**CELSR2 – Cadherin EGF LAG seven-pass G-type receptor 2 in Sus scrofa [A0A287AEM7]**

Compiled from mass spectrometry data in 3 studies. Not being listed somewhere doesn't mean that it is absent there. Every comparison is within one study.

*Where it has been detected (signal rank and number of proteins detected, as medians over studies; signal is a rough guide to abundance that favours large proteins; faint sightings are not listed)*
cerebrospinal fluid [#420 of 740 (1 study)]
glomerulus [#640 of 1400 (1 study)]
pituitary gland [#4500 of 6400 (1 study)]